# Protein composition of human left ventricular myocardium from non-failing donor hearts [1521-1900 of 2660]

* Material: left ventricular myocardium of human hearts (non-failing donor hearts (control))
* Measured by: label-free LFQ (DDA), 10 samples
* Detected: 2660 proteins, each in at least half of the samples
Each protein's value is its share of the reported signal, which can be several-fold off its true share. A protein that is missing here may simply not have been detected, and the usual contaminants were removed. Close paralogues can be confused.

rank	gene	name	abundance (ppm)
1521	NT5C2	Cytosolic purine 5'-nucleotidase	33
1522	MAPDA	N6-Methyl-AMP deaminase	33
1523	NIF3L1	NIF3-like protein 1	33
1524	RTRAF	RNA transcription, translation and transport factor protein	33
1525	APOC3	Apolipoprotein C-III	33
1526	PLAA	Phospholipase A-2-activating protein	33
1527	PSMD10	26S proteasome non-ATPase regulatory subunit 10	33
1528	EIF5B	Eukaryotic translation initiation factor 5B	33
1529	FDXR	NADPH:adrenodoxin oxidoreductase, mitochondrial	33
1530	WFS1	Wolframin	33
1531	GSPT1	Eukaryotic peptide chain release factor GTP-binding subunit ERF3A	33
1532	NARS2	Asparaginyl-tRNA synthetase	33
1533	DENR	Density-regulated protein	33
1534	ADCY5	Adenylate cyclase type 5	33
1535	ACSL4	Long-chain-fatty-acid--CoA ligase 4	33
1536	UBE2K	Ubiquitin-conjugating enzyme E2 K	33
1537	OSTF1	Osteoclast-stimulating factor 1	32
1538	POSTN	Periostin	32
1539	MRPS31	Small ribosomal subunit protein mS31	32
1540	ITGA1	Integrin alpha-1	32
1541	OMA1	Metalloendopeptidase OMA1, mitochondrial	32
1542	MAPKAPK2	MAP kinase-activated protein kinase 2	32
1543	TIPRL	TIP41-like protein	32
1544	TMED9	Transmembrane emp24 domain-containing protein 9	32
1545	DHRS7	Dehydrogenase/reductase SDR family member 7	32
1546	MMRN2	Multimerin-2	32
1547	C2	Complement C2	32
1548	CDIPT	CDP-diacylglycerol--inositol 3-phosphatidyltransferase	32
1549	TMX2	Thioredoxin-related transmembrane protein 2	32
1550	MVP	Major vault protein	32
1551	SEC24C	Protein transport protein Sec24C	32
1552	COA1	Cytochrome c oxidase assembly factor 1 homolog	31
1553	TTLL12	Tubulin--tyrosine ligase-like protein 12	31
1554	BCAP29	B-cell receptor-associated protein 29	31
1555	PRMT1	Protein arginine N-methyltransferase 1	31
1556	SYPL2	Synaptophysin-like protein 2	31
1557	PMVK	Phosphomevalonate kinase	31
1558	RPA1	Replication protein A 70 kDa DNA-binding subunit	31
1559	PPME1	Protein phosphatase methylesterase 1	31
1560	ATAD3A	ATPase family AAA domain-containing protein 3A	31
1561	GORASP2	Golgi reassembly-stacking protein 2	31
1562	PODXL	Podocalyxin	31
1563	BDH2	Dehydrogenase/reductase SDR family member 6	31
1564	TM7SF2	Delta(14)-sterol reductase TM7SF2	31
1565	PECAM1	Platelet endothelial cell adhesion molecule	31
1566	PNP	Purine nucleoside phosphorylase	31
1567	RABGGTA	Geranylgeranyl transferase type-2 subunit alpha	31
1568	TPCN1	Two pore channel protein 1	31
1569	CCS	Copper chaperone for superoxide dismutase	31
1570	MOGS	Mannosyl-oligosaccharide glucosidase	31
1571	WBP2	WW domain-binding protein 2	31
1572	EPN1	Epsin-1	31
1573	SLC25A42	Mitochondrial coenzyme A transporter SLC25A42	31
1574	EIF1AY/EIF1AX	Eukaryotic translation initiation factor 1A, Y-chromosomal	31
1575	PTRH2	Peptidyl-tRNA hydrolase 2, mitochondrial	31
1576	LGMN	Legumain	31
1577	HCCS	Holocytochrome c-type synthase	30
1578	TBCE	Tubulin-specific chaperone E	30
1579	STRN	Striatin	30
1580	SEC13	Protein SEC13 homolog	30
1581	STT3B	Dolichyl-diphosphooligosaccharide--protein glycosyltransferase subunit STT3B	30
1582	CD59	CD59 glycoprotein	30
1583	ANP32B	Acidic leucine-rich nuclear phosphoprotein 32 family member B	30
1584	UQCC2	Ubiquinol-cytochrome c reductase complex assembly factor 2	30
1585	KPNA6/KPNA5	Importin subunit alpha-7	30
1586	DNAJB4	DnaJ homolog subfamily B member 4	30
1587	PACSIN2	Protein kinase C and casein kinase substrate in neurons protein 2	30
1588	BABAM2	BRISC and BRCA1-A complex member 2	30
1589	AFG1L	AFG1-like ATPase	30
1590	NPEPL1	Probable aminopeptidase NPEPL1	30
1591	GUK1	Guanylate kinase	30
1592	LSM3	U6 snRNA-associated Sm-like protein LSm3	30
1593	RBBP4	Histone-binding protein RBBP4	30
1594	CUL2	Cullin-2	30
1595	HLA-DRB1	HLA class II histocompatibility antigen, DRB1 beta chain	30
1596	STXBP1	Syntaxin-binding protein 1	30
1597	FNTB	Protein farnesyltransferase subunit beta	29
1598	PPP1R13L	RelA-associated inhibitor	29
1599	NUDT9	ADP-ribose pyrophosphatase, mitochondrial	29
1600	RAB4A	Ras-related protein Rab-4A	29
1601	SNX2	Sorting nexin-2	29
1602	LSS	Lanosterol synthase	29
1603	GALM	Galactose mutarotase	29
1604	AFM	Afamin	29
1605	CNP	2',3'-cyclic-nucleotide 3'-phosphodiesterase	29
1606	VPS13C	Intermembrane lipid transfer protein VPS13C	29
1607	C8A	Complement component C8 alpha chain	29
1608	UBE2M	NEDD8-conjugating enzyme Ubc12	29
1609	CD47	Leukocyte surface antigen CD47	29
1610	EIF4G1	Eukaryotic translation initiation factor 4 gamma 1	29
1611	GCLC	Glutamate--cysteine ligase catalytic subunit	29
1612	SUB1	Activated RNA polymerase II transcriptional coactivator p15	29
1613	ERMP1	Endoplasmic reticulum metallopeptidase 1	29
1614	GGCT	Gamma-glutamylcyclotransferase	29
1615	ANKFY1	Rabankyrin-5	29
1616	NDUFB1	NADH dehydrogenase [ubiquinone] 1 beta subcomplex subunit 1	29
1617	QPRT	Nicotinate-nucleotide pyrophosphorylase [carboxylating]	29
1618	UBE2O	(E3-independent) E2 ubiquitin-conjugating enzyme	28
1619	ABCA8	ABC-type organic anion transporter ABCA8	28
1620	TMEM70	Transmembrane protein 70, mitochondrial	28
1621	NUDT4/NUDT4B/NUDT11/…	Diphosphoinositol polyphosphate phosphohydrolase 2	28
1622	CPOX	Oxygen-dependent coproporphyrinogen-III oxidase, mitochondrial	28
1623	AIMP1	Aminoacyl tRNA synthase complex-interacting multifunctional protein 1	28
1624	CLIP1	CAP-Gly domain-containing linker protein 1	28
1625	GLS	Glutaminase kidney isoform, mitochondrial	28
1626	LACTB2	Endoribonuclease LACTB2	28
1627	IGKV1-6	Immunoglobulin kappa variable 1-6	28
1628	HEXA	Beta-hexosaminidase subunit alpha	28
1629	MYL7	Myosin regulatory light chain 2, atrial isoform	28
1630	TMEM120A	Transmembrane protein 120A	28
1631	SMPX	Small muscular protein	28
1632	SURF1	Surfeit locus protein 1	28
1633	NUDC	Nuclear migration protein nudC	28
1634	CORO1C	Coronin-1C	28
1635	AP1B1	AP-1 complex subunit beta-1	28
1636	RBBP9	Serine hydrolase RBBP9	28
1637	SAMHD1	Deoxynucleoside triphosphate triphosphohydrolase SAMHD1	28
1638	EIF4G2	Eukaryotic translation initiation factor 4 gamma 2	28
1639	P4HA1	Prolyl 4-hydroxylase subunit alpha-1	28
1640	SERPINA4	Kallistatin	28
1641	PSMD5	26S proteasome non-ATPase regulatory subunit 5	28
1642	SSPN	Sarcospan	27
1643	ARMCX2	Armadillo repeat-containing X-linked protein 2	27
1644	EXOC8	Exocyst complex component 8	27
1645	SACM1L	Phosphatidylinositol-3-phosphatase SAC1	27
1646	CSDE1	Cold shock domain-containing protein E1	27
1647	FUCA1	Tissue alpha-L-fucosidase	27
1648	EIF3K	Eukaryotic translation initiation factor 3 subunit K	27
1649	PDE12	2',5'-phosphodiesterase 12	27
1650	ROCK2	Rho-associated protein kinase 2	27
1651	AAK1	AP2-associated protein kinase 1	27
1652	LRRC59	Leucine-rich repeat-containing protein 59	27
1653	ACLY	ATP-citrate synthase	27
1654	API5	Apoptosis inhibitor 5	27
1655	OGA	Protein O-GlcNAcase	27
1656	EARS2	Nondiscriminating glutamyl-tRNA synthetase EARS2, mitochondrial	27
1657	NEK9	Serine/threonine-protein kinase Nek9	27
1658	NCSTN	Nicastrin	27
1659	SERPINA7	Thyroxine-binding globulin	27
1660	MFN1	Mitofusin-1	27
1661	MYOZ2	Myozenin-2	27
1662	H2BC13/H2BC14/H2BC15/…	Histone H2B type 1-L	26
1663	PPP2R5D	Serine/threonine-protein phosphatase 2A 56 kDa regulatory subunit delta isoform	26
1664	THBS1	Thrombospondin-1	26
1665	PTGIS	Prostacyclin synthase	26
1666	NUBP2	Cytosolic Fe-S cluster assembly factor NUBP2	26
1667	RWDD1	RWD domain-containing protein 1	26
1668	LNPK	Endoplasmic reticulum junction formation protein lunapark	26
1669	SDSL	Serine dehydratase-like	26
1670	PPP3CA	Protein phosphatase 3 catalytic subunit alpha	26
1671	DHX15	ATP-dependent RNA helicase DHX15	26
1672	SNX5	Sorting nexin-5	26
1673	PLPBP	Pyridoxal phosphate homeostasis protein	26
1674	EIF3L	Eukaryotic translation initiation factor 3 subunit L	26
1675	PRPSAP2	Phosphoribosyl pyrophosphate synthase-associated protein 2	26
1676	ITGAV	Integrin alpha-V	26
1677	PCYT1A	Choline-phosphate cytidylyltransferase A	26
1678	ARPC1B	Actin-related protein 2/3 complex subunit 1B	26
1679	ENDOD1	Endonuclease domain-containing 1 protein	26
1680	CORO1B	Coronin-1B	26
1681	HINT3	Adenosine 5'-monophosphoramidase HINT3	26
1682	HLA-C	HLA class I histocompatibility antigen, C alpha chain	26
1683	FKBP9	Peptidyl-prolyl cis-trans isomerase FKBP9	26
1684	SEC31A	Protein transport protein Sec31A	26
1685	RTN2	Reticulon-2	26
1686	LYRM7	Complex III assembly factor LYRM7	26
1687	LAMA5	Laminin subunit alpha-5	26
1688	ENG	Endoglin	26
1689	SLC35A4	SLC35A4 upstream open reading frame protein	26
1690	PSMD9	26S proteasome non-ATPase regulatory subunit 9	26
1691	ARPC5L	Actin-related protein 2/3 complex subunit 5-like protein	26
1692	PPP1CC	Serine/threonine-protein phosphatase PP1-gamma catalytic subunit	25
1693	TATDN1	Deoxyribonuclease TATDN1	25
1694	SRPRA	Signal recognition particle receptor subunit alpha	25
1695	GNAO1	Guanine nucleotide-binding protein G(o) subunit alpha	25
1696	IGLV3-21	Immunoglobulin lambda variable 3-21	25
1697	BAG6	Large proline-rich protein BAG6	25
1698	FUNDC1	FUN14 domain-containing protein 1	25
1699	TBC1D17	TBC1 domain family member 17	25
1700	CRYL1	Lambda-crystallin homolog	25
1701	MRPL37	Large ribosomal subunit protein mL37	25
1702	COMMD1	COMM domain-containing protein 1	25
1703	PIN1	Peptidyl-prolyl cis-trans isomerase NIMA-interacting 1	25
1704	MMAB	Corrinoid adenosyltransferase MMAB	25
1705	PRCP	Lysosomal Pro-X carboxypeptidase	25
1706	PPIL1	Peptidyl-prolyl cis-trans isomerase-like 1	25
1707	GHITM	Growth hormone-inducible transmembrane protein	25
1708	UCHL5	Ubiquitin carboxyl-terminal hydrolase isozyme L5	25
1709	AGPAT3	1-acyl-sn-glycerol-3-phosphate acyltransferase gamma	25
1710	VPS45	Vacuolar protein sorting-associated protein 45	25
1711	PRKAB2	5'-AMP-activated protein kinase subunit beta-2	25
1712	UBE4B	Ubiquitin conjugation factor E4 B	25
1713	HSPH1	Heat shock protein 105 kDa	25
1714	RHOG	Rho-related GTP-binding protein RhoG	25
1715	MYADM	Myeloid-associated differentiation marker	25
1716	EFHD1	EF-hand domain-containing protein D1	25
1717	SRM	Spermidine synthase	25
1718	EML1	Echinoderm microtubule-associated protein-like 1	25
1719	IGKV2-24/IGKV2D-24	Immunoglobulin kappa variable 2-24	25
1720	JMJD7	Bifunctional peptidase and (3S)-lysyl hydroxylase JMJD7	25
1721	NRBP1	Nuclear receptor-binding protein	24
1722	NEK7	Serine/threonine-protein kinase Nek7	24
1723	COPE	Coatomer subunit epsilon	24
1724	DAP3	Small ribosomal subunit protein mS29	24
1725	CORO1A	Coronin-1A	24
1726	ESYT2	Extended synaptotagmin-2	24
1727	C1S	Complement C1s subcomponent	24
1728	NDUFAF7	Protein arginine methyltransferase NDUFAF7, mitochondrial	24
1729	RPA2	Replication protein A 32 kDa subunit	24
1730	NUBP1	Cytosolic Fe-S cluster assembly factor NUBP1	24
1731	MAPKAPK3	MAP kinase-activated protein kinase 3	24
1732	ADA	Adenosine deaminase	24
1733	GNS	N-acetylglucosamine-6-sulfatase	24
1734	RABGAP1L	Rab GTPase-activating protein 1-like	24
1735	PARP1	Poly [ADP-ribose] polymerase 1	24
1736	UTRN	Utrophin	24
1737	HDHD3	Haloacid dehalogenase-like hydrolase domain-containing protein 3	24
1738	SERPIND1	Heparin cofactor 2	24
1739	TMEM33	Transmembrane protein 33	24
1740	PALMD	Palmdelphin	24
1741	SMYD5	Protein-lysine N-trimethyltransferase SMYD5	24
1742	ITGA5	Integrin alpha-5	24
1743	EIF3F	Eukaryotic translation initiation factor 3 subunit F	24
1744	PPP3R1	Calcineurin subunit B type 1	24
1745	ILF2	Interleukin enhancer-binding factor 2	24
1746	CYFIP1	Cytoplasmic FMR1-interacting protein 1	24
1747	TMEM126A	Transmembrane protein 126A	24
1748	ZZEF1	Zinc finger ZZ-type and EF-hand domain-containing protein 1	24
1749	TMED7	Transmembrane emp24 domain-containing protein 7	24
1750	GSDMA	Gasdermin-A	24
1751	PLGRKT	Plasminogen receptor (KT)	24
1752	UFC1	Ubiquitin-fold modifier-conjugating enzyme 1	23
1753	RIC8A	Chaperone Ric-8A	23
1754	COPS8	COP9 signalosome complex subunit 8	23
1755	TBC1D4	TBC1 domain family member 4	23
1756	MYLK	Myosin light chain kinase, smooth muscle	23
1757	SKIC3	Superkiller complex protein 3	23
1758	MEMO1	Protein MEMO1	23
1759	TUBB3	Tubulin beta-3 chain	23
1760	TINAGL1	Tubulointerstitial nephritis antigen-like	23
1761	NUDT6	Nucleoside diphosphate-linked moiety X motif 6	23
1762	RACK1	Small ribosomal subunit protein RACK1	23
1763	NPTN	Neuroplastin	23
1764	ABHD16A	Phosphatidylserine lipase ABHD16A	23
1765	VPS36	Vacuolar protein-sorting-associated protein 36	23
1766	M6PR	Cation-dependent mannose-6-phosphate receptor	23
1767	CLNS1A	Methylosome subunit pICln	23
1768	LASP1	LIM and SH3 domain protein 1	23
1769	CAB39	Calcium-binding protein 39	23
1770	MRPL28	Large ribosomal subunit protein bL28m	23
1771	ABCB10	ATP-binding cassette sub-family B member 10, mitochondrial	23
1772	CHORDC1	Cysteine and histidine-rich domain-containing protein 1	23
1773	IPO9	Importin-9	23
1774	MRPL45	Large ribosomal subunit protein mL45	23
1775	MYO1C	Unconventional myosin-Ic	23
1776	MMS19	MMS19 nucleotide excision repair protein homolog	23
1777	HSPB3	Heat shock protein beta-3	23
1778	USP7	Ubiquitin carboxyl-terminal hydrolase 7	23
1779	KDSR	3-ketodihydrosphingosine reductase	22
1780	GSK3B	Glycogen synthase kinase-3 beta	22
1781	PXN	Paxillin	22
1782	GLUL	Glutamine synthetase	22
1783	MTR	Methionine synthase	22
1784	PPCS	Phosphopantothenate--cysteine ligase	22
1785	STAM	Signal transducing adapter molecule 1	22
1786	PPP1CA	Serine/threonine-protein phosphatase PP1-alpha catalytic subunit	22
1787	USP9X	Ubiquitin carboxyl-terminal hydrolase 9X	22
1788	CLEC16A	Protein CLEC16A	22
1789	GNAQ	Guanine nucleotide-binding protein G(q) subunit alpha	22
1790	RAB12	Ras-related protein Rab-12	22
1791	FKBP8	Peptidyl-prolyl cis-trans isomerase FKBP8	22
1792	OGDHL	2-oxoglutarate dehydrogenase-like, mitochondrial	22
1793	FAM210A	Protein FAM210A	22
1794	EIF4E	Eukaryotic translation initiation factor 4E	22
1795	FLAD1	FAD synthase	22
1796	EIF3M	Eukaryotic translation initiation factor 3 subunit M	22
1797	MUL1	Mitochondrial ubiquitin ligase activator of NFKB 1	22
1798	NUCKS1	Nuclear ubiquitous casein and cyclin-dependent kinase substrate 1	22
1799	CRELD1	Protein disulfide isomerase CRELD1	22
1800	IGKV3D-15	Immunoglobulin kappa variable 3D-15	22
1801	CTSL	Procathepsin L	22
1802	PDXP	Chronophin	22
1803	ADD3	Gamma-adducin	22
1804	NDUFAF1	Complex I intermediate-associated protein 30, mitochondrial	22
1805	PDCD5	Programmed cell death protein 5	22
1806	VPS25	Vacuolar protein-sorting-associated protein 25	21
1807	GRPEL1	GrpE protein homolog 1, mitochondrial	21
1808	NME3	Nucleoside diphosphate kinase 3	21
1809	METAP2	Methionine aminopeptidase 2	21
1810	PPOX	Protoporphyrinogen oxidase	21
1811	LMAN2L	VIP36-like protein	21
1812	GMPR	GMP reductase 1	21
1813	C8G	Complement component C8 gamma chain	21
1814	UBE3A	Ubiquitin-protein ligase E3A	21
1815	UBR4	E3 ubiquitin-protein ligase UBR4	21
1816	RAB9B	Ras-related protein Rab-9B	21
1817	NRP1	Neuropilin-1	21
1818	ERLIN2	Erlin-2	21
1819	COX11	Cytochrome c oxidase assembly protein COX11, mitochondrial	21
1820	DNAJA4	DnaJ homolog subfamily A member 4	21
1821	LCMT1	Leucine carboxyl methyltransferase 1	21
1822	TPRG1L	Tumor protein p63-regulated gene 1-like protein	21
1823	CLEC3B	Tetranectin	21
1824	PROS1	Vitamin K-dependent protein S	21
1825	MRPS5	Small ribosomal subunit protein uS5m	21
1826	ITPA	Inosine triphosphate pyrophosphatase	21
1827	SSR4	Translocon-associated protein subunit delta	21
1828	HLA-B	HLA class I histocompatibility antigen, B alpha chain	21
1829	SERPINB9	Serpin B9	21
1830	PNPO	Pyridoxine-5'-phosphate oxidase	20
1831	YKT6	Synaptobrevin homolog YKT6	20
1832	UROD	Uroporphyrinogen decarboxylase	20
1833	TIMM29	Mitochondrial import inner membrane translocase subunit Tim29	20
1834	DAD1	Dolichyl-diphosphooligosaccharide--protein glycosyltransferase subunit DAD1	20
1835	LSM2	U6 snRNA-associated Sm-like protein LSm2	20
1836	HNRNPA0	Heterogeneous nuclear ribonucleoprotein A0	20
1837	RUVBL2	RuvB-like 2	20
1838	NTMT1	N-terminal Xaa-Pro-Lys N-methyltransferase 1	20
1839	CD2AP	CD2-associated protein	20
1840	NAPG	Gamma-soluble NSF attachment protein	20
1841	FHOD3	FH1/FH2 domain-containing protein 3	20
1842	MRPL21	Large ribosomal subunit protein bL21m	20
1843	EPB41L2	Band 4.1-like protein 2	20
1844	VPS13A	Intermembrane lipid transfer protein VPS13A	20
1845	MRPL4	Large ribosomal subunit protein uL4m	20
1846	HACD3	Very-long-chain (3R)-3-hydroxyacyl-CoA dehydratase 3	20
1847	CISD2	CDGSH iron-sulfur domain-containing protein 2	20
1848	APOH	Beta-2-glycoprotein 1	20
1849	LMCD1	LIM and cysteine-rich domains protein 1	20
1850	TMPO	Lamina-associated polypeptide 2, isoforms beta/gamma	20
1851	COBL	Protein cordon-bleu	20
1852	SPAG9	C-Jun-amino-terminal kinase-interacting protein 4	20
1853	SORBS1	Sorbin and SH3 domain-containing protein 1	20
1854	TBCA	Tubulin-specific chaperone A	20
1855	CUL1	Cullin-1	20
1856	DIAPH1	Protein diaphanous homolog 1	20
1857	EIF3B	Eukaryotic translation initiation factor 3 subunit B	20
1858	GNA13	Guanine nucleotide-binding protein subunit alpha-13	20
1859	MARS2	Methionine--tRNA ligase, mitochondrial	20
1860	STRN3	Striatin-3	20
1861	CUL3	Cullin-3	19
1862	MRPL15	Large ribosomal subunit protein uL15m	19
1863	ALDH1A2	Retinal dehydrogenase 2	19
1864	GOLT1B	Vesicle transport protein GOT1B	19
1865	ATP5MC1/ATP5MC2/ATP5MC3	ATP synthase F(0) complex subunit C1, mitochondrial	19
1866	SNX1	Sorting nexin-1	19
1867	RPLP2	Large ribosomal subunit protein P2	19
1868	S100A11	Protein S100-A11	19
1869	ARSB	Arylsulfatase B	19
1870	MAVS	Mitochondrial antiviral-signaling protein	19
1871	DUT	Deoxyuridine 5'-triphosphate nucleotidohydrolase, mitochondrial	19
1872	CD44	CD44 antigen	19
1873	COX15	Heme A synthase COX15	19
1874	UBA6	Ubiquitin-like modifier-activating enzyme 6	19
1875	AGPS	Alkyldihydroxyacetonephosphate synthase, peroxisomal	19
1876	LRPAP1	Alpha-2-macroglobulin receptor-associated protein	19
1877	CBX3	Chromobox protein homolog 3	19
1878	UBE4A	Ubiquitin conjugation factor E4 A	19
1879	UFSP2	Ufm1-specific protease 2	19
1880	PM20D2	Xaa-Arg dipeptidase	19
1881	FASN	Fatty acid synthase	19
1882	MRPS9	Small ribosomal subunit protein uS9m	19
1883	NSDHL	Sterol-4-alpha-carboxylate 3-dehydrogenase, decarboxylating	19
1884	RAB6B	Ras-related protein Rab-6B	19
1885	PGM3	Phosphoacetylglucosamine mutase	19
1886	C6orf136	Uncharacterized protein C6orf136	19
1887	FN3KRP	Ketosamine-3-kinase	18
1888	RABEP1	Rab GTPase-binding effector protein 1	18
1889	ATL2	Atlastin-2	18
1890	RRAGC/RRAGD	Ras-related GTP-binding protein C	18
1891	AKR1C3	Aldo-keto reductase family 1 member C3	18
1892	PLIN5	Perilipin-5	18
1893	DHODH	Dihydroorotate dehydrogenase (quinone), mitochondrial	18
1894	UBAC1	Ubiquitin-associated domain-containing protein 1	18
1895	LIMS4/LIMS3	LIM and senescent cell antigen-like-containing domain protein 4	18
1896	SNAP23	Synaptosomal-associated protein 23	18
1897	ABCB8	Mitochondrial potassium channel ATP-binding subunit	18
1898	RER1	Protein RER1	18
1899	STAT5B	Signal transducer and activator of transcription 5B	18
1900	DST	Dystonin	18